## Ankyrin repeat domain-containing protein 2 (Ankrd2) in Mus musculus

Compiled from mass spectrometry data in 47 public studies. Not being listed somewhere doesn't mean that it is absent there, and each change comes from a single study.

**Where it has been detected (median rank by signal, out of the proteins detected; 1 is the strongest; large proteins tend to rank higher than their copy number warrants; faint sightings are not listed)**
- soleus muscle: rank 160 of 3500 (8 studies, middle half 110 to 210)
- diaphragm: rank 250 of 6100 (1 study)
- muscle-tendon junction: rank 270 of 3400 (1 study)
- skeletal muscle fibers: rank 310 of 1500 (3 studies, 270 to 410)
- muscle: rank 490 of 3500 (1 study)
- skeletal muscle: rank 680 of 3300 (15 studies, middle half 370 to 1100)
- gastrocnemius muscle: rank 710 of 3400 (5 studies, 280 to 1400)
- quadriceps muscle: rank 690 of 3100 (3 studies, 370 to 1800)
- flexor digitorum brevis muscle: rank 550 of 1700 (1 study)
- tendon: rank 900 of 3600 (1 study)
- extensor digitorum longus muscle: rank 970 of 3400 (2 studies, 600 to 1300)
- tibialis anterior muscle: rank 740 of 1900 (4 studies, 280 to 1200)
- C2C12 myotubes: rank 1300 of 3700 (4 studies, 1100 to 2200)
- triceps brachii muscle: rank 1200 of 2000 (1 study)
- brown adipose tissue: rank 2700 of 5200 (2 studies, 2300 to 3100)

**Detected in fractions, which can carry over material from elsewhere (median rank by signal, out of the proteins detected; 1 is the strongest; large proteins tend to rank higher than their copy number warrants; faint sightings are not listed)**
- triceps brachii muscle, soluble fraction: rank 74 of 720 (1 study)
- gastrocnemius muscle, soluble fraction: rank 540 of 4300 (1 study)
- skeletal muscle, soluble fraction: rank 600 of 3100 (1 study)

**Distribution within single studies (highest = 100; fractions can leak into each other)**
- skeletal muscle 100, muscle-tendon junction 95, tendon 21
- skeletal muscle 100, bone marrow 26

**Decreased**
- sorafenib vs DMSO, in C2C12 mouse myotubes: 1.5-fold (n=3)
- muscle-specific Taz knockout vs wild type, both on high-fat control diet, in gastrocnemius muscle of adult male mice: 2.1-fold (n=5)
- muscle-specific Taz knockout vs wild type, both on high-fat diet with fish oil, in gastrocnemius muscle of adult male mice: 2.2-fold (n=4)

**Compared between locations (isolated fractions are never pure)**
- tendon vs central muscle, in soleus muscle of mice, dissected into parts: 4.3-fold lower (n=4)
- tendon vs muscle-tendon junction, in soleus muscle of mice, dissected into parts: 4.5-fold lower (n=4)

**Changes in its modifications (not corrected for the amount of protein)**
- S52 phosphorylation (Q9WV06): compound 258 (2 h) vs vehicle (2 h), in muscle bundles of mice: 2.7-fold lower (n=5)